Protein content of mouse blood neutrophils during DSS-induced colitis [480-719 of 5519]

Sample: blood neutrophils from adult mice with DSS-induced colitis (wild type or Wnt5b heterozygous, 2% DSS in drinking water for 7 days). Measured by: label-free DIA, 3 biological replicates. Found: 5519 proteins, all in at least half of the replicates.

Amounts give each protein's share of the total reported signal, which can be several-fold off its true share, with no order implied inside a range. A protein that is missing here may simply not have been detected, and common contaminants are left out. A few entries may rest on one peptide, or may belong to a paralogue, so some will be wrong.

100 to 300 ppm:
symbol,protein_name
Acly,ATP-citrate synthase
Aco1,Cytoplasmic aconitate hydratase
Aco2,"Aconitate hydratase, mitochondrial"
Actr3b,Actin-related protein 3B
Add3,Gamma-adducin
Ahsa1,Activator of 90 kDa heat shock protein ATPase homolog 1
Anxa7,Annexin A7
Ap2m1,AP-2 complex subunit mu
Apbb1ip,Amyloid beta A4 precursor protein-binding family B member 1-interacting protein
Arfgef2,Brefeldin A-inhibited guanine nucleotide-exchange protein 2
Arhgap1,Rho GTPase-activating protein 1
Arhgap45,Rho GTPase-activating protein 45
Atg7,Ubiquitin-like modifier-activating enzyme ATG7
Atox1,Copper transport protein ATOX1
Atp1a2,Sodium/potassium-transporting ATPase subunit alpha-2
Atp5if1,"ATPase inhibitor, mitochondrial"
Atp5me,"ATP synthase F(0) complex subunit e, mitochondrial"
Atp5mf,"ATP synthase F(0) complex subunit f, mitochondrial"
Atp5po,"ATP synthase peripheral stalk subunit OSCP, mitochondrial"
Atp6v0d1,V-type proton ATPase subunit d 1
Atp6v1e1,V-type proton ATPase subunit E 1
Canx,Calnexin
Capns1,Calpain small subunit 1
Cast,Calpastatin
Cbl,E3 ubiquitin-protein ligase CBL
Cbx3,Chromobox protein homolog 3
Ccnd3,G1/S-specific cyclin-D3
Cct5,T-complex protein 1 subunit epsilon
Cct6a,T-complex protein 1 subunit zeta
Cct7,T-complex protein 1 subunit eta
Cept1,Choline/ethanolaminephosphotransferase 1
Chmp4b,Charged multivesicular body protein 4b
Cmpk1,UMP-CMP kinase
Cmpk2,"UMP-CMP kinase 2, mitochondrial"
Cndp2,Cytosolic non-specific dipeptidase
Copa,Coatomer subunit alpha
Coro1c,Coronin-1C
Cox5b,"Cytochrome c oxidase subunit 5B, mitochondrial"
Cox6c,Cytochrome c oxidase subunit 6C
Cox7c,"Cytochrome c oxidase subunit 7C, mitochondrial"
Cpne1,Copine-1
Cse1l,Exportin-2
Cst3,Cystatin-C
Ctsd,Cathepsin D
Cyb5r4,Cytochrome b5 reductase 4
Cycs,"Cytochrome c, somatic"
Cyfip1,Cytoplasmic FMR1-interacting protein 1
Cyfip2,Cytoplasmic FMR1-interacting protein 2
Ddost,Dolichyl-diphosphooligosaccharide--protein glycosyltransferase 48 kDa subunit
Ddx19a,ATP-dependent RNA helicase DDX19A
Dek,Protein DEK
Dennd4b,DENN domain-containing protein 4B
Dhx15,ATP-dependent RNA helicase DHX15
Dhx9,ATP-dependent RNA helicase A
Dnaja2,DnaJ homolog subfamily A member 2
Eef1b,Elongation factor 1-beta
Ehd1,EH domain-containing protein 1
Eif2s1,Eukaryotic translation initiation factor 2 subunit 1
Eif4a3,Eukaryotic initiation factor 4A-III
Eif4b,Eukaryotic translation initiation factor 4B
Eif4h,Eukaryotic translation initiation factor 4H
Elavl1,ELAV-like protein 1
Elmo1,Engulfment and cell motility protein 1
Elmo2,Engulfment and cell motility protein 2
Emilin2,EMILIN-2
Eml2,Echinoderm microtubule-associated protein-like 2
Erh,Enhancer of rudimentary homolog
Ero1a,ERO1-like protein alpha
Esyt1,Extended synaptotagmin-1
Fcer1g,High affinity immunoglobulin epsilon receptor subunit gamma
Fkbp5,Peptidyl-prolyl cis-trans isomerase FKBP5
Fpr2,Formyl peptide receptor 2
Fubp1,Far upstream element-binding protein 1
Fus,RNA-binding protein FUS
Ganab,Neutral alpha-glucosidase AB
Gclm,Glutamate--cysteine ligase regulatory subunit
Glud1,"Glutamate dehydrogenase 1, mitochondrial"
Gnai3,Guanine nucleotide-binding protein G(i) subunit alpha-3
Gng5,Guanine nucleotide-binding protein G(I)/G(S)/G(O) subunit gamma-5
Got1,"Aspartate aminotransferase, cytoplasmic"
Gpx4,Phospholipid hydroperoxide glutathione peroxidase GPX4
Grb2,Growth factor receptor-bound protein 2
Grk2,Beta-adrenergic receptor kinase 1
Gsdmd,Gasdermin-D
Gtf3c5,General transcription factor 3C polypeptide 5
Gys1,"Glycogen [starch] synthase, muscle"
H2-D1,"H-2 class I histocompatibility antigen, D-B alpha chain"
H2ac21,Histone H2A type 2-B
Hadhb,"Trifunctional enzyme subunit beta, mitochondrial"
Has1,Hyaluronan synthase 1
Hcfc1,Host cell factor 1
Hgs,Hepatocyte growth factor-regulated tyrosine kinase substrate
Hint1,Adenosine 5'-monophosphoramidase HINT1
Hmox2,Heme oxygenase 2
Hnrnpul2,Heterogeneous nuclear ribonucleoprotein U-like protein 2
Hsd17b11,Estradiol 17-beta-dehydrogenase 11
Hspa4,Heat shock 70 kDa protein 4
Hspa9,"Stress-70 protein, mitochondrial"
Hspe1,"10 kDa heat shock protein, mitochondrial"
Hyou1,Hypoxia up-regulated protein 1
Il36g,Interleukin-36 gamma
Ilk,Scaffold protein ILK
Impa2,Inositol monophosphatase 2
Inpp5d,"Phosphatidylinositol 3,4,5-trisphosphate 5-phosphatase 1"
Iqgap2,Ras GTPase-activating-like protein IQGAP2
Itgal,Integrin alpha-L
Kit,Mast/stem cell growth factor receptor Kit
Lbp,Lipopolysaccharide-binding protein
Lims1,LIM and senescent cell antigen-like-containing domain protein 1
Lrrc59,Leucine-rich repeat-containing protein 59
Lrrfip1,Leucine-rich repeat flightless-interacting protein 1
Luc7l2,Putative RNA-binding protein Luc7-like 2
Lyn,Tyrosine-protein kinase Lyn
Lypla1,Acyl-protein thioesterase 1
Map2k1,Dual specificity mitogen-activated protein kinase kinase 1
Mapk1,Mitogen-activated protein kinase 1
Mapre1,Microtubule-associated protein RP/EB family member 1
Mettl9,Protein-L-histidine N-pros-methyltransferase
Mki67,Proliferation marker protein Ki-67
Mtpn,Myotrophin
Myo5a,Unconventional myosin-Va
Nampt,Nicotinamide phosphoribosyltransferase
Napsa,Napsin-A
Nars1,"Asparagine--tRNA ligase, cytoplasmic"
Naxe,NAD(P)H-hydrate epimerase
Niban1,Protein Niban 1
Npm1,Nucleophosmin
Oas3,2'-5'-oligoadenylate synthase 3
Otub1,Ubiquitin thioesterase OTUB1
P01864,Ig gamma-2A chain C region secreted form
Parvg,Gamma-parvin
Pcna,Proliferating cell nuclear antigen
Pdcd10,Programmed cell death protein 10
Pde2a,"cGMP-dependent 3',5'-cyclic phosphodiesterase"
Pebp1,Phosphatidylethanolamine-binding protein 1
Pf4,Platelet factor 4
Pfkfb4,"6-phosphofructo-2-kinase/fructose-2,6-bisphosphatase 4"
Pgm1,Phosphoglucomutase-1
Plac8,Placenta-specific gene 8 protein
Plcg2,"1-phosphatidylinositol 4,5-bisphosphate phosphodiesterase gamma-2"
Plek,Pleckstrin
Plin3,Perilipin-3
Por,NADPH--cytochrome P450 reductase
Ppp1cb,Serine/threonine-protein phosphatase PP1-beta catalytic subunit
Ppp2r1a,Serine/threonine-protein phosphatase 2A 65 kDa regulatory subunit A alpha isoform
Prkcsh,Glucosidase 2 subunit beta
Prpf19,Pre-mRNA-processing factor 19
Psma2,Proteasome subunit alpha type-2
Psmb1,Proteasome subunit beta type-1
Psmb7,Proteasome subunit beta type-7
Psmc2,26S proteasome regulatory subunit 7
Psmd13,26S proteasome non-ATPase regulatory subunit 13
Psme2,Proteasome activator complex subunit 2
Psmg2,Proteasome assembly chaperone 2
Ptbp1,Polypyrimidine tract-binding protein 1
Ptgs1,Prostaglandin G/H synthase 1
Ptpa,Serine/threonine-protein phosphatase 2A activator
Pxn,Paxillin
Pycard,Apoptosis-associated speck-like protein containing a CARD
Q8WUR0,Protein C19orf12 homolog
Qsox1,Sulfhydryl oxidase 1
Rab21,Ras-related protein Rab-21
Rab2a,Ras-related protein Rab-2A
Rab3d,Ras-related protein Rab-3D
Rab5b,Ras-related protein Rab-5B
Rab5c,Ras-related protein Rab-5C
Rab8b,Ras-related protein Rab-8B
Rab9a,Ras-related protein Rab-9A
Raly,RNA-binding protein Raly
Rassf2,Ras association domain-containing protein 2
Rbmx,"RNA-binding motif protein, X chromosome"
Rpia,Ribose-5-phosphate isomerase
Rpl10a,Large ribosomal subunit protein uL1
Rpl11,Large ribosomal subunit protein uL5
Rpl15,Large ribosomal subunit protein eL15
Rpl18a,Large ribosomal subunit protein eL20
Rpl28,Large ribosomal subunit protein eL28
Rpl32,Large ribosomal subunit protein eL32
Rpl35,Large ribosomal subunit protein uL29
Rpl36,Large ribosomal subunit protein eL36
Rpl4,Large ribosomal subunit protein uL4
Rpl5,Large ribosomal subunit protein uL18
Rplp0,Large ribosomal subunit protein uL10
Rpn1,Dolichyl-diphosphooligosaccharide--protein glycosyltransferase subunit 1
Rps17,Small ribosomal subunit protein eS17
Rps19,Small ribosomal subunit protein eS19
Rps26,Small ribosomal subunit protein eS26
Rps28,Small ribosomal subunit protein eS28
Rps6ka1,Ribosomal protein S6 kinase alpha-1
Rtn4,Reticulon-4
Sash3,SAM and SH3 domain-containing protein 3
Sf3b3,Splicing factor 3B subunit 3
Sh3bgrl,Adapter Sh3bgrl
Slc25a24,Mitochondrial adenyl nucleotide antiporter SLC25A24
Slpi,Antileukoproteinase
Smc1a,Structural maintenance of chromosomes protein 1A
Snap23,Synaptosomal-associated protein 23
Snrnp70,U1 small nuclear ribonucleoprotein 70 kDa
Snrpb/Snrpn,Small nuclear ribonucleoprotein-associated protein B
Snrpd2,Small nuclear ribonucleoprotein Sm D2
Snrpd3,Small nuclear ribonucleoprotein Sm D3
Sp100,Nuclear autoantigen Sp-100
Sptan1,"Spectrin alpha chain, non-erythrocytic 1"
Srm,Spermidine synthase
Srsf6,Serine/arginine-rich splicing factor 6
Stfa1,Stefin-1
Stk10,Serine/threonine-protein kinase 10
Stx7,Syntaxin-7
Stxbp2,Syntaxin-binding protein 2
Syk,Tyrosine-protein kinase SYK
Syncrip,Heterogeneous nuclear ribonucleoprotein Q
Syne1,Nesprin-1
Tardbp,TAR DNA-binding protein 43
Tcn2,Transcobalamin-2
Tcp1,T-complex protein 1 subunit alpha
Tecr,Very-long-chain enoyl-CoA reductase
Tgfbi,Transforming growth factor-beta-induced protein ig-h3
Thbs1,Thrombospondin-1
Tmem43,Transmembrane protein 43
Tmod3,Tropomodulin-3
Tmx4,Thioredoxin-related transmembrane protein 4
Top1,DNA topoisomerase 1
Tpt1,Translationally-controlled tumor protein
Tra2b,Transformer-2 protein homolog beta
Trim28,Transcription intermediary factor 1-beta
Tsga10,Testis-specific gene 10 protein
Txndc17,Thioredoxin domain-containing protein 17
Uap1l1,UDP-N-acetylhexosamine pyrophosphorylase-like protein 1
Ube2d3,Ubiquitin-conjugating enzyme E2 D3
Ube2l3,Ubiquitin-conjugating enzyme E2 L3
Uchl5,Ubiquitin carboxyl-terminal hydrolase isozyme L5
Upp1,Uridine phosphorylase 1
Uqcrc1,"Cytochrome b-c1 complex subunit 1, mitochondrial"
Uqcrc2,"Cytochrome b-c1 complex subunit 2, mitochondrial"
Uqcrfs1,"Cytochrome b-c1 complex subunit Rieske, mitochondrial"
Vars1,Valine--tRNA ligase
Vsir,V-type immunoglobulin domain-containing suppressor of T-cell activation
Wasf2,Actin-binding protein WASF2
Wfdc21,Protein Wfdc21
Xpo1,Exportin-1